**Pbdc1 – Protein PBDC1, Mus musculus (entries 1 to 164 of 329)**

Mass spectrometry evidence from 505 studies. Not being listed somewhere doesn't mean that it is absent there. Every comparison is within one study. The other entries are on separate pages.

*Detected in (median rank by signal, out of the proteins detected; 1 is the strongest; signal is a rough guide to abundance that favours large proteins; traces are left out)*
- C2C12 myoblasts [#410 of 1700 (1 study)]
- BV-2 cells [#770 of 6000 (5 studies, 540 to 1200)]
- somites [#930 of 7500 (1 study)]
- pluripotent stem cells [#960 of 7000 (1 study)]
- retinal progenitor cells [#820 of 4700 (1 study)]
- B16-F10 cells [#1000 of 7400 (1 study)]
- pancreatic epithelial cells [#890 of 5400 (1 study)]
- neural progenitor cells [#830 of 4600 (2 studies, 700 to 950)]
- Hoxb8 progenitor cells [#870 of 4800 (1 study)]
- anterior presomitic mesoderm [#1100 of 7500 (1 study)]
- head [#960 of 5800 (1 study)]
- GT1-7 cells [#790 of 3700 (1 study)]
- neuroblastoma tumor [#1200 of 8200 (2 studies, 1100 to 1200)]
- activated T cells [#620 of 2300 (1 study)]
- oocytes [#790 of 3600 (5 studies, 330 to 1100)]
- neocortex [#950 of 5100 (1 study)]
- renal proximal tubule cells [#610 of 2000 (1 study)]
- posterior presomitic mesoderm [#1200 of 7400 (1 study)]
- mini-oocytes [#1100 of 6000 (1 study)]
- T cells [#1200 of 6800 (2 studies, 880 to 1400)]
- hematopoietic progenitor cells [#1200 of 6600 (1 study)]
- cardiac outflow tract [#1100 of 6200 (1 study)]
- N9 microglia [#1100 of 6300 (1 study)]
- thymus [#1300 of 7800 (3 studies, 860 to 1500)]
- mast cells [#1200 of 6600 (1 study)]
- reticulocytes [#670 of 2000 (1 study)]
- IMG microglial cells [#1300 of 7700 (2 studies, 1100 to 1500)]
- activated splenocytes [#1100 of 5000 (1 study)]
- bone marrow pro/pre-B cells [#980 of 4200 (1 study)]
- cytotoxic T cells [#1200 of 6600 (5 studies, 1100 to 1400)]
- RAW264.7 cells [#1100 of 4900 (5 studies, 640 to 1800)]
- spermatocytes [#1300 of 7000 (1 study)]
- small cell lung cancer cells [#1200 of 5700 (1 study)]
- B16 cells [#1200 of 5600 (1 study)]
- mammary tumor cells [#830 of 2800 (2 studies, 710 to 960)]
- pre-B cells [#890 of 3000 (2 studies, 660 to 1100)]
- spermatogonia [#1300 of 5900 (2 studies, 1200 to 1300)]
- oocytes and preimplantation embryos [#830 of 2600 (1 study)]
- Hepa 1-6 cells [#1300 of 6100 (2 studies, 1000 to 1500)]
- hematopoietic stem cells [#1200 of 5100 (2 studies, 810 to 1600)]
- activated B cells [#1500 of 7800 (2 studies, 1300 to 1600)]
- bone marrow [#1500 of 7600 (2 studies, 1200 to 1700)]
- preCFU-E bone marrow progenitors [#1100 of 4400 (1 study)]
- KPK cells [#1000 of 3700 (1 study)]
- Ba/F3 cells [#1200 of 4900 (3 studies, 940 to 1500)]
- embryonic stem cells [#1200 of 5000 (25 studies, middle half 930 to 1500)]
- gastruloids [#1300 of 5000 (1 study)]
- skin fibroblasts [#1300 of 5400 (1 study)]
- embryonic cerebral cortex [#1400 of 6200 (2 studies, 1300 to 1500)]
- blastocyst [#1200 of 4300 (4 studies, 1100 to 1900)]
- iKras PDAC cells [#1300 of 5100 (1 study)]
- cortex [#1500 of 6700 (1 study)]
- peritoneal macrophages [#1500 of 6800 (1 study)]
- embryo [#1300 of 5400 (2 studies, 1000 to 1600)]
- spleen [#1500 of 7000 (10 studies, middle half 1100 to 1800)]
- round spermatids [#1400 of 6100 (2 studies, 200 to 2700)]
- full-grown oocytes [#1000 of 3200 (2 studies, 960 to 1100)]
- podocytes [#1600 of 7400 (1 study)]
- femur [#1500 of 6200 (1 study)]
- NSC-34 cells [#1500 of 6300 (1 study)]
- morula [#1100 of 3300 (3 studies, 540 to 1600)]
- γδT17 cells [#1500 of 6100 (1 study)]
- LM3 cells [#1500 of 5800 (1 study)]
- pancreatic cancer cells [#1700 of 7100 (1 study)]
- BMA3.1A7 cells [#1500 of 5500 (1 study)]
- intestinal organoids [#1400 of 5300 (2 studies, 1200 to 1700)]
- T-cell blasts [#1300 of 4100 (1 study)]
- embryonic fibroblasts [#1500 of 5500 (21 studies, middle half 1200 to 1900)]
- lymph node T cells [#1700 of 7000 (1 study)]
- CD4+ T cells [#1600 of 6600 (8 studies, middle half 1100 to 2500)]
- macrophages [#1500 of 5500 (2 studies, 1200 to 1800)]
- forearm bone [#1600 of 6400 (1 study)]
- marginal zone B cells [#1400 of 4900 (1 study)]
- splenic marginal zone B cells [#1400 of 4900 (1 study)]
- pelvis [#1600 of 6100 (1 study)]
- NCU10K cells [#1200 of 3600 (1 study)]
- midbrain [#1500 of 5100 (1 study)]
- tail tendon [#1000 of 2300 (1 study)]
- neural stem cells [#1300 of 4000 (3 studies, 810 to 2000)]
- primary myoblasts [#1500 of 5000 (2 studies, 780 to 2200)]
- C2C12 cells [#1600 of 6100 (2 studies, 840 to 2400)]
- Th2 cells [#1800 of 7200 (2 studies, 1400 to 2200)]
- LSK hematopoietic stem and progenitor cells [#820 of 1500 (1 study)]
- 8-cell embryo [#1000 of 2400 (3 studies, 860 to 1700)]
- C2C12 myotubes [#1300 of 3700 (4 studies, 650 to 2100)]
- CD8+ T cells [#1700 of 6500 (14 studies, middle half 1200 to 2400)]
- J774A.1 cells [#1600 of 5900 (1 study)]
- splenic red pulp macrophages [#1700 of 6400 (1 study)]
- cortical cultures [#1100 of 2700 (2 studies, 610 to 1600)]
- immortalized bone marrow-derived macrophages [#1400 of 3900 (4 studies, 800 to 1900)]
- Hoxb8-FL cells [#1100 of 2600 (1 study)]
- preMegE bone marrow progenitors [#1400 of 4200 (1 study)]
- nucleus accumbens [#1600 of 5400 (1 study)]
- cochlea [#840 of 1500 (1 study)]
- testis [#1800 of 6600 (6 studies, 150 to 3200)]
- pancreatic islets [#1900 of 7200 (4 studies, 1100 to 2100)]
- blood progenitor cells [#2000 of 8300 (1 study)]
- muscle satellite cells [#1200 of 2700 (1 study)]
- MII oocytes [#1600 of 5200 (3 studies, 1300 to 2000)]
- germinal vesicle oocytes [#1400 of 3800 (2 studies, 880 to 1900)]
- lung adenocarcinoma cells [#1700 of 5500 (1 study)]
- inhibitory forebrain neurons [#1400 of 3800 (1 study)]
- Th17 cells [#1600 of 4600 (2 studies, 1400 to 1700)]
- intestine [#2000 of 7600 (3 studies, 1300 to 2800)]
- skin [#1700 of 5500 (2 studies, 1500 to 1900)]
- bone marrow-derived macrophages [#1700 of 5600 (10 studies, middle half 1500 to 2000)]
- gonadal adipose tissue [#1900 of 6400 (1 study)]
- tenocytes [#1800 of 6200 (1 study)]
- 4-cell embryo [#1100 of 2000 (3 studies, 920 to 1700)]
- ovary [#2000 of 6900 (2 studies, 1200 to 2800)]
- mIMCD-3 cells [#1700 of 5100 (2 studies, 1100 to 2300)]
- large intestine [#2000 of 7300 (1 study)]
- forebrain excitatory neurons [#1600 of 4700 (1 study)]
- calvarial osteoblasts [#1700 of 4800 (1 study)]
- NIH-3T3 cells [#1600 of 4600 (6 studies, 1200 to 2300)]
- 2-cell embryo [#1100 of 1800 (2 studies, 970 to 1100)]
- RAW264.7 cells (Mus musculus with Streptococcus suis) [#1300 of 2800 (1 study)]
- small intestine [#1900 of 6000 (2 studies, 1200 to 2600)]
- CT26 cells [#1100 of 2100 (1 study)]
- alveolar macrophages [#1600 of 4000 (1 study)]
- immortalized macrophages [#1700 of 4900 (1 study)]
- MIN6 cells [#1900 of 5600 (2 studies, 1700 to 2100)]
- spinal cord neural stem cells [#1800 of 5400 (1 study)]
- late 2-cell embryo [#1800 of 5200 (2 studies)]
- muscle stem cells [#1900 of 5900 (2 studies, 1800 to 2100)]
- cortical cultures (Mus musculus with Human alphaherpesvirus 1) [#1600 of 4100 (1 study)]
- neural retina [#2000 of 6200 (2 studies, 1900 to 2100)]
- CLU177 cells [#1600 of 4100 (1 study)]
- cortical astrocytes [#2100 of 6500 (1 study)]
- spleen T cells [#1500 of 3300 (1 study)]
- natural killer cells [#1800 of 4600 (2 studies, 1000 to 2500)]
- paw skin [#2200 of 6900 (2 studies, 1900 to 2400)]
- bone marrow neutrophils [#1600 of 3700 (2 studies, 1600 to 1700)]
- late 1-cell embryo [#1900 of 5200 (2 studies, 1800 to 2000)]
- 1-cell embryo [#1200 of 2000 (2 studies, 1000 to 1400)]
- muscle [#1600 of 3500 (2 studies, 980 to 2200)]
- lung tumor [#1900 of 5000 (2 studies, 1700 to 2000)]
- spinal cord macrophages [#2400 of 8400 (1 study)]
- fibroblasts [#2200 of 6400 (2 studies, 1900 to 2400)]
- hepatoma cells [#2500 of 8600 (1 study)]
- Hoxb8-derived neutrophils [#1700 of 3900 (1 study)]
- nucleus pulposus [#1800 of 4300 (1 study)]
- retina [#1900 of 4600 (6 studies, 1200 to 2400)]
- LLC cells [#2000 of 5500 (1 study)]
- 3T3-L1 adipocytes [#1500 of 3000 (1 study)]
- cultured microglia [#2300 of 7000 (1 study)]
- AML12 cells [#1800 of 4100 (3 studies, 1300 to 2400)]
- pancreatic cancer organoids [#2000 of 5100 (1 study)]
- lung fibroblasts [#2400 of 7100 (1 study)]
- lung [#2200 of 6300 (13 studies, middle half 2100 to 3000)]
- ML-1 cells [#2400 of 7000 (1 study)]
- stomach [#2500 of 7700 (3 studies, 2200 to 3700)]
- Pfa1 cells [#1800 of 4100 (1 study)]
- blood plasma [#1400 of 2400 (1 study)]
- splenic CD4+ T cells [#1200 of 1700 (1 study)]
- spinal cord stem cell cultures [#2000 of 4900 (1 study)]
- pericytes [#2100 of 5000 (1 study)]
- bEnd.3 cells [#2100 of 5300 (2 studies, 1700 to 2600)]
- naive CD4+ T cells [#1600 of 3100 (1 study)]
- reprogrammed hepatocytes [#1800 of 3800 (1 study)]
- B cells [#2300 of 6000 (3 studies, 2200 to 2600)]
- spinal cord [#2100 of 5400 (2 studies, 1100 to 3200)]
- skeletal muscle [#2000 of 4600 (5 studies, 1400 to 3600)]
- bone marrow monocytes [#1900 of 4100 (1 study)]